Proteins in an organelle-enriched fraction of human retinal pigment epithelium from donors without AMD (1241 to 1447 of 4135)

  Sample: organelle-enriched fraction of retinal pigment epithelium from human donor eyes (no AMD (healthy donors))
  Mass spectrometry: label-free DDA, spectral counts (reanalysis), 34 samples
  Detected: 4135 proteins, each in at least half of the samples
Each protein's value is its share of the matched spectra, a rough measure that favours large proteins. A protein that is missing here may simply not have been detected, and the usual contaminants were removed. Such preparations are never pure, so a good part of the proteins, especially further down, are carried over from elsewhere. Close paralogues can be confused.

rank,gene_name,accession,protein,share (%),found_in,known_location
1241,IPO5,O00410,Importin-5,0.022,34/34,cytoplasm and nucleus
1242,APOO,Q9BUR5,MICOS complex subunit MIC26,0.022,34/34,mitochondrion and secreted
1243,HNRNPUL2,Q1KMD3,Heterogeneous nuclear ribonucleoprotein U-like protein 2,0.022,34/34,nucleus
1244,HPX,P02790,Hemopexin,0.022,34/34,secreted
1245,PLEKHA7,Q6IQ23,Pleckstrin homology domain-containing family A member 7,0.022,33/34,cell junction and adherens junction
1246,RAB8A,P61006,Ras-related protein Rab-8A,0.022,34/34,cell membrane and Golgi
1247,LPCAT2,Q7L5N7,Lysophosphatidylcholine acyltransferase 2,0.022,34/34,endoplasmic reticulum and Golgi
1248,DDX39B,Q13838,Spliceosome RNA helicase DDX39B,0.022,34/34,nucleus and cytoplasm
1249,GMPR,P36959,GMP reductase 1,0.022,33/34,
1250,MRPL37,Q9BZE1,Large ribosomal subunit protein mL37,0.022,34/34,mitochondrion
1251,SNX17,Q15036,Sorting nexin-17,0.022,34/34,cytoplasm and early endosome
1252,ARF1,P84077,ADP-ribosylation factor 1,0.022,34/34,Golgi and synapse
1253,DYNC1LI1,Q9Y6G9,Cytoplasmic dynein 1 light intermediate chain 1,0.022,33/34,cytoplasm and chromosome
1254,NFS1,Q9Y697,Cysteine desulfurase,0.022,34/34,mitochondrion and cytoplasm
1255,PLXNB3,Q9ULL4,Plexin-B3,0.022,33/34,cell membrane
1256,ABHD11,Q8NFV4,sn-1-specific diacylglycerol lipase ABHD11,0.022,34/34,mitochondrion
1257,RANBP2,P49792,E3 SUMO-protein ligase RanBP2,0.022,33/34,nucleus and nuclear pore complex
1258,G3BP1,Q13283,Ras GTPase-activating protein-binding protein 1,0.022,34/34,cytoplasm and cytosol
1259,GLS,O94925,"Glutaminase kidney isoform, mitochondrial",0.022,34/34,mitochondrion and cytoplasm
1260,MGST1,P10620,Microsomal glutathione S-transferase 1,0.022,34/34,endoplasmic reticulum and mitochondrion
1261,RPL21,P46778,Large ribosomal subunit protein eL21,0.022,34/34,cytoplasm and cytosol
1262,RHOG,P84095,Rho-related GTP-binding protein RhoG,0.022,34/34,cell membrane
1263,ADCY9,O60503,Adenylate cyclase type 9,0.022,34/34,cell membrane
1264,GPAM,Q9HCL2,"Glycerol-3-phosphate acyltransferase 1, mitochondrial",0.022,34/34,mitochondrion
1265,ADH5,P11766,Alcohol dehydrogenase class-3,0.022,34/34,cytoplasm
1266,TRIP11,Q15643,Thyroid receptor-interacting protein 11,0.022,31/34,Golgi and cytoplasm
1267,APOA1,P02647,Apolipoprotein A-I,0.022,34/34,secreted
1268,TOMM40,O96008,Mitochondrial import receptor subunit TOM40 homolog,0.022,34/34,mitochondrion
1269,RAB5B,P61020,Ras-related protein Rab-5B,0.022,34/34,cell membrane and early endosome membrane
1270,FARSA,Q9Y285,Phenylalanine--tRNA ligase alpha subunit,0.022,34/34,cytoplasm
1271,RPL18A,Q02543,Large ribosomal subunit protein eL20,0.022,34/34,cytoplasm
1272,ACTR2,P61160,Actin-related protein 2,0.022,34/34,cytoplasm and cytoskeleton
1273,GSTM2,P28161,Glutathione S-transferase Mu 2,0.022,34/34,cytoplasm
1274,DUT,P33316,"Deoxyuridine 5'-triphosphate nucleotidohydrolase, mitochondrial",0.022,34/34,nucleus and mitochondrion
1275,CNPY4,Q8N129,Protein canopy homolog 4,0.022,34/34,secreted
1276,MRPL44,Q9H9J2,Large ribosomal subunit protein mL44,0.021,34/34,mitochondrion
1277,RAB5A,P20339,Ras-related protein Rab-5A,0.021,34/34,cell membrane and early endosome membrane
1278,CXADR,P78310,Coxsackievirus and adenovirus receptor,0.021,34/34,cell membrane and basolateral cell membrane
1279,COX17,Q14061,Cytochrome c oxidase copper chaperone,0.021,34/34,mitochondrion and cytoplasm
1280,DNM2,P50570,Dynamin-2,0.021,34/34,cytoplasm and cytoskeleton
1281,SLC12A9,Q9BXP2,Solute carrier family 12 member 9,0.021,34/34,cell membrane and lysosome
1282,RALA,P11233,Ras-related protein Ral-A,0.021,34/34,cell membrane and cleavage furrow
1283,ECI1,P42126,"Enoyl-CoA delta isomerase 1, mitochondrial",0.021,34/34,mitochondrion
1284,AK1,P00568,Adenylate kinase isoenzyme 1,0.021,34/34,cytoplasm
1285,OPLAH,O14841,5-oxoprolinase,0.021,34/34,cytoplasm and cytosol
1286,P3H3,Q8IVL6,Prolyl 3-hydroxylase 3,0.021,34/34,endoplasmic reticulum
1287,TMEM175,Q9BSA9,Endosomal/lysosomal proton channel TMEM175,0.021,34/34,endosome membrane and lysosome
1288,DCTN2,Q13561,Dynactin subunit 2,0.021,34/34,cytoplasm and cytoskeleton
1289,TNPO1,Q92973,Transportin-1,0.021,34/34,cytoplasm and nucleus
1290,LDAH,Q9H6V9,Lipid droplet-associated hydrolase,0.021,34/34,lipid droplet and endoplasmic reticulum
1291,MT-ND5,P03915,NADH-ubiquinone oxidoreductase chain 5,0.021,34/34,mitochondrion
1292,GOSR2,O14653,Golgi SNAP receptor complex member 2,0.021,34/34,Golgi and endoplasmic reticulum
1293,PPP2CB,P62714,Serine/threonine-protein phosphatase 2A catalytic subunit beta isoform,0.021,34/34,cytoplasm and nucleus
1294,GSDME,O60443,Gasdermin-E,0.021,34/34,cell membrane and cytoplasm
1295,PSMD3,O43242,26S proteasome non-ATPase regulatory subunit 3,0.021,34/34,
1296,GFM1,Q96RP9,"Elongation factor G, mitochondrial",0.021,34/34,mitochondrion
1297,MYO1E,Q12965,Unconventional myosin-Ie,0.021,34/34,cytoplasm and cytoskeleton
1298,GDI1,P31150,Rab GDP dissociation inhibitor alpha,0.021,34/34,cytoplasm and Golgi
1299,CLPX,O76031,"ATP-dependent clpX-like chaperone, mitochondrial",0.021,34/34,mitochondrion
1300,SLC33A1,O00400,Acetyl-coenzyme A transporter 1,0.021,34/34,endoplasmic reticulum
1301,TFG,Q92734,Protein TFG,0.021,34/34,endoplasmic reticulum
1302,SEC11A,P67812,Signal peptidase complex catalytic subunit SEC11A,0.021,34/34,endoplasmic reticulum
1303,HSD17B11,Q8NBQ5,Estradiol 17-beta-dehydrogenase 11,0.021,34/34,endoplasmic reticulum and lipid droplet
1304,HNRNPH1,P31943,Heterogeneous nuclear ribonucleoprotein H,0.021,34/34,nucleus and nucleoplasm
1305,SLC7A8,Q9UHI5,Large neutral amino acids transporter small subunit 2,0.021,34/34,cell membrane and basolateral cell membrane
1306,OXSR1,O95747,Serine/threonine-protein kinase OSR1,0.021,34/34,cytoplasm
1307,SSR4,P51571,Translocon-associated protein subunit delta,0.021,34/34,endoplasmic reticulum
1308,STK24,Q9Y6E0,Serine/threonine-protein kinase 24,0.021,34/34,cytoplasm and nucleus
1309,PDXK,O00764,Pyridoxal kinase,0.021,34/34,cytoplasm and cytosol
1310,HINT3,Q9NQE9,Adenosine 5'-monophosphoramidase HINT3,0.021,34/34,cytoplasm and nucleus
1311,ANK3,Q12955,Ankyrin-3,0.021,33/34,cytoplasm and cytoskeleton
1312,PIK3R4,Q99570,Phosphoinositide 3-kinase regulatory subunit 4,0.021,34/34,late endosome and cytoplasmic vesicle
1313,ELP1,O95163,Elongator complex protein 1,0.021,33/34,cytoplasm and nucleus
1314,DHX30,Q7L2E3,ATP-dependent RNA helicase DHX30,0.021,34/34,cytoplasm and mitochondrion
1315,PREP,P48147,Prolyl endopeptidase,0.021,33/34,cytoplasm
1316,AKAP12,Q02952,A-kinase anchor protein 12,0.021,30/34,cytoplasm and cell cortex
1317,MBOAT7,Q96N66,Membrane-bound acylglycerophosphatidylinositol O-acyltransferase MBOAT7,0.021,34/34,endoplasmic reticulum
1318,RAB4A,P20338,Ras-related protein Rab-4A,0.021,34/34,membrane and cytoplasm
1319,HPCAL1,P37235,Hippocalcin-like protein 1,0.021,34/34,membrane
1320,GTF2I,P78347,General transcription factor II-I,0.021,33/34,cytoplasm and nucleus
1321,MYO5A,Q9Y4I1,Unconventional myosin-Va,0.021,34/34,
1322,ABCB6,Q9NP58,ATP-binding cassette sub-family B member 6,0.021,34/34,cell membrane and mitochondrion
1323,NDUFS4,O43181,"NADH dehydrogenase [ubiquinone] iron-sulfur protein 4, mitochondrial",0.021,34/34,mitochondrion
1324,STX7,O15400,Syntaxin-7,0.02,34/34,early endosome membrane
1325,DDAH1,O94760,"N(G),N(G)-dimethylarginine dimethylaminohydrolase 1",0.02,34/34,
1326,PDE12,Q6L8Q7,"2',5'-phosphodiesterase 12",0.02,34/34,mitochondrion
1327,LTA4H,P09960,Leukotriene A-4 hydrolase,0.02,34/34,cytoplasm
1328,NME1,P15531,Nucleoside diphosphate kinase A,0.02,34/34,cytoplasm and nucleus
1329,RETREG3,Q86VR2,Reticulophagy regulator 3,0.02,34/34,endoplasmic reticulum
1330,SEPTIN9,Q9UHD8,Septin-9,0.02,34/34,cytoplasm and cytoskeleton
1331,MTARC1,Q5VT66,Mitochondrial amidoxime-reducing component 1,0.02,34/34,mitochondrion and membrane
1332,GBA1,P04062,Lysosomal acid glucosylceramidase,0.02,34/34,lysosome
1333,SLC38A10,Q9HBR0,Solute carrier family 38 member 10,0.02,34/34,membrane
1334,PKP2,Q99959,Plakophilin-2,0.02,33/34,nucleus and cell junction
1335,CLCN2,P51788,Chloride channel protein 2,0.02,34/34,cell membrane and basolateral cell membrane
1336,ANKFY1,Q9P2R3,Rabankyrin-5,0.02,33/34,cytoplasm and endosome membrane
1337,NENF,Q9UMX5,Neudesin,0.02,34/34,secreted and extracellular space
1338,RDH13,Q8NBN7,Retinol dehydrogenase 13,0.02,34/34,mitochondrion
1339,BCKDHB,P21953,"2-oxoisovalerate dehydrogenase subunit beta, mitochondrial",0.02,34/34,mitochondrion
1340,DBT,P11182,"Lipoamide acyltransferase component of branched-chain alpha-keto acid dehydrogenase complex, mitochondrial",0.02,34/34,mitochondrion
1341,BOK,Q9UMX3,Bcl-2-related ovarian killer protein,0.02,34/34,mitochondrion and endoplasmic reticulum
1342,SDF2,Q99470,Stromal cell-derived factor 2,0.02,34/34,secreted
1343,DSG2,Q14126,Desmoglein-2,0.02,34/34,cell membrane and cell junction
1344,TTC17,Q96AE7,Tetratricopeptide repeat protein 17,0.02,34/34,cytoplasm and cell membrane
1345,GNG12,Q9UBI6,Guanine nucleotide-binding protein G(I)/G(S)/G(O) subunit gamma-12,0.02,34/34,cell membrane
1346,GHDC,Q8N2G8,GH3 domain-containing protein,0.02,34/34,endoplasmic reticulum and nucleus
1347,SNX27,Q96L92,Sorting nexin-27,0.02,33/34,early endosome membrane and cytoplasm
1348,CADM2,Q8N3J6,Cell adhesion molecule 2,0.02,33/34,cell membrane and synapse
1349,PDE6A,P16499,"Rod cGMP-specific 3',5'-cyclic phosphodiesterase subunit alpha",0.02,32/34,cell membrane and cell projection
1350,SNX25,Q9H3E2,Sorting nexin-25,0.02,34/34,endosome membrane
1351,GNPDA1,P46926,Glucosamine-6-phosphate deaminase 1,0.02,34/34,cytoplasm
1352,FKBP4,Q02790,Peptidyl-prolyl cis-trans isomerase FKBP4,0.02,33/34,cytoplasm and cytosol
1353,SELENOI,Q9C0D9,Ethanolaminephosphotransferase 1,0.02,34/34,endoplasmic reticulum
1354,ADD3,Q9UEY8,Gamma-adducin,0.02,34/34,cytoplasm and cytoskeleton
1355,TOLLIP,Q9H0E2,Toll-interacting protein,0.02,34/34,cytoplasm and endosome
1356,NMNAT3,Q96T66,Nicotinamide/nicotinic acid mononucleotide adenylyltransferase 3,0.02,34/34,mitochondrion
1357,UBAP2L,Q14157,Ubiquitin-associated protein 2-like,0.02,34/34,nucleus and chromosome
1358,EFTUD2,Q15029,116 kDa U5 small nuclear ribonucleoprotein component,0.02,32/34,nucleus
1359,SMC3,Q9UQE7,Structural maintenance of chromosomes protein 3,0.02,34/34,nucleus and chromosome
1360,NCSTN,Q92542,Nicastrin,0.02,34/34,membrane and cytoplasmic vesicle membrane
1361,PSMA7,O14818,Proteasome subunit alpha type-7,0.02,34/34,cytoplasm and nucleus
1362,GSTM3,P21266,Glutathione S-transferase Mu 3,0.02,34/34,cytoplasm
1363,ELMO2,Q96JJ3,Engulfment and cell motility protein 2,0.02,33/34,cytoplasm and cytosol
1364,NDUFA2,O43678,NADH dehydrogenase [ubiquinone] 1 alpha subcomplex subunit 2,0.02,34/34,mitochondrion
1365,ATP6V1G1,O75348,V-type proton ATPase subunit G 1,0.02,34/34,apical cell membrane
1366,ATP6V1F,Q16864,V-type proton ATPase subunit F,0.02,34/34,cytoplasmic vesicle and secretory vesicle
1367,ALAD,P13716,Delta-aminolevulinic acid dehydratase,0.02,34/34,cytoplasm and cytosol
1368,PKN2,Q16513,Serine/threonine-protein kinase N2,0.02,33/34,cytoplasm and nucleus
1369,ARPC4,P59998,Actin-related protein 2/3 complex subunit 4,0.02,34/34,cytoplasm and cytoskeleton
1370,NUP210,Q8TEM1,Nuclear pore membrane glycoprotein 210,0.02,34/34,nucleus and nuclear pore complex
1371,STING1,Q86WV6,Stimulator of interferon genes protein,0.02,34/34,endoplasmic reticulum and cytoplasm
1372,FNDC3A,Q9Y2H6,Fibronectin type-III domain-containing protein 3A,0.02,34/34,Golgi
1373,HNRNPR,O43390,Heterogeneous nuclear ribonucleoprotein R,0.02,34/34,nucleus and microsome
1374,WDR59,Q6PJI9,GATOR2 complex protein WDR59,0.02,34/34,lysosome
1375,ILK,Q13418,Scaffold protein ILK,0.02,34/34,cell junction and focal adhesion
1376,ACSF3,Q4G176,"Malonate--CoA ligase ACSF3, mitochondrial",0.02,34/34,mitochondrion
1377,TRPM7,Q96QT4,Transient receptor potential cation channel subfamily M member 7,0.02,34/34,cell membrane and cytoplasmic vesicle membrane
1378,ARFGAP2,Q8N6H7,ADP-ribosylation factor GTPase-activating protein 2,0.02,34/34,cytoplasm and Golgi
1379,HNRNPA3,P51991,Heterogeneous nuclear ribonucleoprotein A3,0.02,34/34,nucleus
1380,USP9X,Q93008,Ubiquitin carboxyl-terminal hydrolase 9X,0.02,33/34,cytoplasm and cytosol
1381,EEF1D,P29692,Elongation factor 1-delta,0.02,34/34,nucleus
1382,PTGDS,P41222,Prostaglandin-H2 D-isomerase,0.02,34/34,rough endoplasmic reticulum and nucleus
1383,PTPMT1,Q8WUK0,Phosphatidylglycerophosphatase and protein-tyrosine phosphatase 1,0.02,34/34,mitochondrion
1384,BCAT1,P54687,"Branched-chain-amino-acid aminotransferase, cytosolic",0.02,34/34,cytoplasm
1385,ITM2B,Q9Y287,Integral membrane protein 2B,0.02,34/34,Golgi and cell membrane
1386,ABCC9,O60706,ATP-binding cassette sub-family C member 9,0.02,34/34,membrane
1387,NDUFAB1,O14561,"Acyl carrier protein, mitochondrial",0.02,34/34,mitochondrion
1388,SLC5A6,Q9Y289,Sodium-dependent multivitamin transporter,0.02,34/34,cell membrane and apical cell membrane
1389,HMGB1,P09429,High mobility group protein B1,0.02,34/34,nucleus and chromosome
1390,ACSS3,Q9H6R3,"Acyl-CoA synthetase short-chain family member 3, mitochondrial",0.02,31/34,mitochondrion
1391,CYBC1,Q9BQA9,Cytochrome b-245 chaperone 1,0.02,34/34,endoplasmic reticulum
1392,SPG7,Q9UQ90,Mitochondrial inner membrane m-AAA protease component paraplegin,0.02,34/34,mitochondrion
1393,LDHD,Q86WU2,"Probable D-lactate dehydrogenase, mitochondrial",0.02,34/34,mitochondrion
1394,CHRNA3,P32297,Neuronal acetylcholine receptor subunit alpha-3,0.02,34/34,synaptic cell membrane and cell membrane
1395,PSMD12,O00232,26S proteasome non-ATPase regulatory subunit 12,0.02,34/34,
1396,SAR1A,Q9NR31,Small COPII coat GTPase SAR1A,0.019,34/34,endoplasmic reticulum and Golgi
1397,PLEKHB1,Q9UF11,Pleckstrin homology domain-containing family B member 1,0.019,34/34,membrane and cytoplasm
1398,DDX6,P26196,Probable ATP-dependent RNA helicase DDX6,0.019,34/34,cytoplasm and p-body
1399,RPL14,P50914,Large ribosomal subunit protein eL14,0.019,34/34,cytoplasm
1400,QDPR,P09417,Dihydropteridine reductase,0.019,34/34,
1401,LAMP1,P11279,Lysosome-associated membrane glycoprotein 1,0.019,34/34,lysosome and endosome membrane
1402,TFAM,Q00059,"Transcription factor A, mitochondrial",0.019,34/34,mitochondrion
1403,GRPEL1,Q9HAV7,"GrpE protein homolog 1, mitochondrial",0.019,34/34,mitochondrion
1404,CLCN3,P51790,H(+)/Cl(-) exchange transporter 3,0.019,34/34,early endosome membrane and late endosome membrane
1405,SQOR,Q9Y6N5,"Sulfide:quinone oxidoreductase, mitochondrial",0.019,34/34,mitochondrion
1406,LASP1,Q14847,LIM and SH3 domain protein 1,0.019,34/34,cytoplasm and cell cortex
1407,STK39,Q9UEW8,STE20/SPS1-related proline-alanine-rich protein kinase,0.019,34/34,cytoplasm and nucleus
1408,IBA57,Q5T440,"Iron-sulfur cluster assembly factor IBA57, mitochondrial",0.019,34/34,mitochondrion
1409,CEMIP2,Q9UHN6,Cell surface hyaluronidase CEMIP2,0.019,34/34,cell membrane
1410,MMS19,Q96T76,MMS19 nucleotide excision repair protein homolog,0.019,34/34,nucleus and cytoplasm
1411,GAK,O14976,Cyclin-G-associated kinase,0.019,34/34,cytoplasm and perinuclear region
1412,FIS1,Q9Y3D6,Mitochondrial fission 1 protein,0.019,34/34,mitochondrion and peroxisome
1413,PMVK,Q15126,Phosphomevalonate kinase,0.019,33/34,cytoplasm and cytosol
1414,TBK1,Q9UHD2,Serine/threonine-protein kinase TBK1,0.019,33/34,cytoplasm
1415,VPS33A,Q96AX1,Vacuolar protein sorting-associated protein 33A,0.019,33/34,cytoplasmic vesicle and late endosome membrane
1416,SCARB1,Q8WTV0,Scavenger receptor class B member 1,0.019,34/34,cell membrane and membrane
1417,MOSPD2,Q8NHP6,Motile sperm domain-containing protein 2,0.019,34/34,endoplasmic reticulum
1418,AFDN,P55196,Afadin,0.019,34/34,cell junction and adherens junction
1419,NUDT12,Q9BQG2,NAD-capped RNA hydrolase NUDT12,0.019,34/34,cytoplasm and peroxisome
1420,SURF1,Q15526,Surfeit locus protein 1,0.019,34/34,mitochondrion
1421,MRPS35,P82673,Small ribosomal subunit protein mS35,0.019,34/34,mitochondrion
1422,MPC2,O95563,Mitochondrial pyruvate carrier 2,0.019,34/34,mitochondrion
1423,PON3,Q15166,Serum paraoxonase/lactonase 3,0.019,34/34,secreted and extracellular space
1424,LAMTOR2,Q9Y2Q5,Ragulator complex protein LAMTOR2,0.019,34/34,late endosome membrane and lysosome
1425,GDAP1,Q8TB36,Ganglioside-induced differentiation-associated protein 1,0.019,34/34,mitochondrion and cytoplasm
1426,RMDN3,Q96TC7,Regulator of microtubule dynamics protein 3,0.019,34/34,mitochondrion and cytoplasm
1427,FKBP3,Q00688,Peptidyl-prolyl cis-trans isomerase FKBP3,0.019,31/34,nucleus
1428,TMEM135,Q86UB9,Transmembrane protein 135,0.019,34/34,mitochondrion and peroxisome
1429,TMEM38A,Q9H6F2,Trimeric intracellular cation channel type A,0.019,34/34,sarcoplasmic reticulum membrane and nucleus
1430,DPY19L3,Q6ZPD9,Protein C-mannosyl-transferase DPY19L3,0.019,34/34,endoplasmic reticulum
1431,SSR1,P43307,Translocon-associated protein subunit alpha,0.019,34/34,endoplasmic reticulum
1432,SDR39U1,Q9NRG7,Epimerase family protein SDR39U1,0.019,34/34,
1433,GALNT2,Q10471,Polypeptide N-acetylgalactosaminyltransferase 2,0.019,34/34,Golgi and secreted
1434,CLYBL,Q8N0X4,"Citramalyl-CoA lyase, mitochondrial",0.019,32/34,mitochondrion
1435,PTRH2,Q9Y3E5,"Peptidyl-tRNA hydrolase 2, mitochondrial",0.019,34/34,mitochondrion
1436,PITPNM1,O00562,Membrane-associated phosphatidylinositol transfer protein 1,0.019,33/34,cytoplasm and Golgi
1437,EFR3A,Q14156,Protein EFR3 homolog A,0.019,34/34,cell membrane and cytoplasm
1438,SLC44A1,Q8WWI5,Choline transporter-like protein 1,0.019,34/34,cell membrane and mitochondrion
1439,RABL3,Q5HYI8,Rab-like protein 3,0.019,34/34,
1440,ECHDC3,Q96DC8,"Enoyl-CoA hydratase domain-containing protein 3, mitochondrial",0.019,34/34,mitochondrion
1441,CCDC127,Q96BQ5,Coiled-coil domain-containing protein 127,0.019,34/34,
1442,ARHGEF37,A1IGU5,Rho guanine nucleotide exchange factor 37,0.019,34/34,
1443,RPS24,P62847,Small ribosomal subunit protein eS24,0.019,34/34,cytoplasm and nucleus
1444,LEMD2,Q8NC56,LEM domain-containing protein 2,0.019,34/34,nucleus and cytoplasm
1445,SLC30A7,Q8NEW0,Zinc transporter 7,0.019,34/34,Golgi and cytoplasmic vesicle
1446,MTFP1,Q9UDX5,Mitochondrial fission process protein 1,0.019,34/34,mitochondrion
1447,SELENOM,Q8WWX9,Selenoprotein M,0.019,34/34,cytoplasm and perinuclear region